Title: Midasin (CELE_F55F10.1), Caenorhabditis elegans

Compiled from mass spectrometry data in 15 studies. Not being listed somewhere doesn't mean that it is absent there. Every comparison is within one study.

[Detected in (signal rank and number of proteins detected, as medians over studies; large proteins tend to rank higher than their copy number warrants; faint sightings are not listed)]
  young adult [#620 of 5200 (2 studies, 110 to 1100)]
  gonad [#630 of 2500 (1 study)]
  whole animal [#1300 of 5000 (3 studies, 1200 to 1900)]
  larva [#1200 of 3300 (1 study)]
  whole body [#2500 of 5100 (2 studies, 2200 to 2700)]
  whole organism [#2500 of 4500 (1 study)]

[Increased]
  L3 larvae (exiting dauer) vs dauer larvae — whole daf-2(e1370) mutant Caenorhabditis elegans larvae — 34-fold (n=3)
  adult day 12 vs adult day 2, both control RNAi — whole adult Caenorhabditis elegans worms fed E. coli HT115 — 9.9-fold (n=5)

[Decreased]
  UV-B (60 mJ/cm2, 6 h) vs mock treatment — whole L1 larvae of Caenorhabditis elegans (wild type N2) — 2.2-fold (n=5)
  UV-B (60 mJ/cm2, 6 h) vs mock treatment — whole L1 larvae of Caenorhabditis elegans lin-52(n771) mutants — 2.1-fold (n=5)
  day 6 vs day 0, wild type — insoluble protein aggregates from Caenorhabditis elegans — 1.9-fold (n=3)
  tif-1A RNAi vs control RNAi at adult day 12 — whole adult Caenorhabditis elegans worms fed E. coli HT115 — 2.1-fold (n=5)
  200 µg/mL silica nanoparticles vs water mock control — whole 4-day-old adult Caenorhabditis elegans EG1285 unc-47p::GFP GABAergic reporter worms — 2.6-fold (n=6)

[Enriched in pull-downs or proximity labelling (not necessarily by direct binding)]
  Sip1 pull-down vs pre-immune serum control, at 20 °C — antiserum co-immunoprecipitations from lysate of mixed-stage Caenorhabditis elegans worms — quantified only in Sip1 20 °C (n=3)
  Hsp16.2 pull-down vs pre-immune serum control, at 20 °C — antiserum co-immunoprecipitations from lysate of mixed-stage Caenorhabditis elegans worms — quantified only in Hsp16.2 20 °C (n=3)
  TurboID::PRG-1 pull-down vs TurboID::PIE-1 3'UTR control — TurboID proximity-labelling pull-downs from adult Caenorhabditis elegans — 4.3-fold (n=3)

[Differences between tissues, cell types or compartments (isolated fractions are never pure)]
  gonad vs intestine, single-worm tissue — Caenorhabditis elegans — quantified only in gonad, 1 worm (n=6)
  gonad vs intestine, tissue pooled from five worms — Caenorhabditis elegans — 46-fold higher (n=4)